# Glycine max LOC100785490 – Superoxide dismutase [A5JVZ7]

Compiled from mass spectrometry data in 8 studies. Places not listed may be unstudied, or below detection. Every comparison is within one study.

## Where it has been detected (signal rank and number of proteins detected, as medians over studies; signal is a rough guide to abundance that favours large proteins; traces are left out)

- radicle [#250 of 3100 (1 study)]
- root [#350 of 5500 (1 study)]
- alternative protein food [#420 of 4300 (1 study)]
- tofu [#360 of 1300 (1 study)]
- leaf [#480 of 1900 (3 studies, 470 to 500)]
- seed [#670 of 3500 (1 study)]
- miso (microbial community with Glycine max) [#410 of 1200 (1 study)]
- leaf (Glycine max with Tetranychus urticae) [#550 of 840 (1 study)]